== Bacillus subtilis sspB (Small, acid-soluble spore protein B) ==

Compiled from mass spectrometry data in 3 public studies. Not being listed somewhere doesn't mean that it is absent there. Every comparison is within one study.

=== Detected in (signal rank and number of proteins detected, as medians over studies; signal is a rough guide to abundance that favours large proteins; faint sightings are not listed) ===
• spores  rank 22 of 1500 (2 studies, 15 to 30)

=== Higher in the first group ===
• Bacillus subtilis PY79 cells with stop codons in rsbRA and rsbS and deletion of other stressosome components | 3% ethanol (60 min) vs untreated, in rsbRA/rsbS stop-codon strain | quantified only in Stop ethanol (n=3)
• spores of Bacillus subtilis strain PS533 | moderate high-pressure superdormant spores vs initial dormant spores | 2.5× (n=4)